APOBEC3D (DNA dC->dU-editing enzyme APOBEC-3D) in Homo sapiens

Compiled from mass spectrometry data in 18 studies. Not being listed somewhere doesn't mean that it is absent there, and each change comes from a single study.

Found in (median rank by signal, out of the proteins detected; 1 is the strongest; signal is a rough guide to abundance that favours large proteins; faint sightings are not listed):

* Ramos cells [rank 3100 of 6700 (2 studies, 2500 to 3700)]
* T cells [rank 2900 of 4800 (2 studies, 2700 to 3000)]
* CD8+ CAR-T cells [rank 3300 of 6400 (1 study)]
* HMy2.C1R cells [rank 3900 of 7700 (1 study)]
* MM.1S cells [rank 4100 of 8300 (1 study)]
* SD-1 cells [rank 3900 of 5700 (1 study)]
* Jurkat cells [rank 4700 of 7500 (1 study)]
* MDA-MB-231 cells [rank 4500 of 6400 (1 study)]
* K562 cells [rank 4900 of 7500 (1 study)]

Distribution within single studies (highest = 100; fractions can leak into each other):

* TALL-104 cells 100, KOPN-8 cells 90, MOLT-16 cells 86, MHH-CALL-2 cells 74, down to NALM-16 cells 10

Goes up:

* human MDA-MB-231 breast cancer cells; palbociclib (7 days) vs DMSO, in serum-containing medium: 1.3x (n=2)
* human MM1.S multiple myeloma cells; dexamethasone plus spironolactone 10 µM vs solvent control: 1.7x (n=4)
* human TOV-112D ovarian cancer cells treated with transfection reagent; tRNALeu(TAA) transfection vs no tRNA, both with 100 nM camptothecin: 1.9x (n=3)

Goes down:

* CT5-3hTERT cancer-associated fibroblast spheroids; everolimus vs DMSO: 2x (n=3)
* FACS-sorted erythroid cells from in vitro differentiation of human CD34+ hematopoietic stem and progenitor cells; polychromatophilic stage vs late basophilic stage: 4.1x (n=4)
* human induced pluripotent stem cells differentiated into keratinocytes in culture; passage 0 vs day 17 of differentiation: quantified only in Day 17 (n=5)
* human UM-Chor1 chordoma cells expressing Cas9; TBXT-inhibiting DARPin D4 vs control DARPin E3_5, both with non-targeting sgRNA: quantified only in control (n=3)